sigA – RNA polymerase sigma factor SigA, Bacillus subtilis [P06224]

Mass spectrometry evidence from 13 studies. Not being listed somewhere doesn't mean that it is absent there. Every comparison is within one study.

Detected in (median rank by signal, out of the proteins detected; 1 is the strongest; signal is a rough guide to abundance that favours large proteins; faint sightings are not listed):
- spores: no. 170 of 1300 (1 study)
- spores and germinating cells: no. 190 of 1500 (1 study)
- pellicle biofilm: no. 250 of 2500 (1 study)
- cultured cells: no. 340 of 1700 (8 studies, middle half 260 to 380)

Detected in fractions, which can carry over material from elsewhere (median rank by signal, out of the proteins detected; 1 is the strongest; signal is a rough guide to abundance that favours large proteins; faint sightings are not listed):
- cultured cells, soluble fraction: no. 200 of 1700 (1 study)
- cultured cells, cytosol: no. 230 of 930 (2 studies, 180 to 290)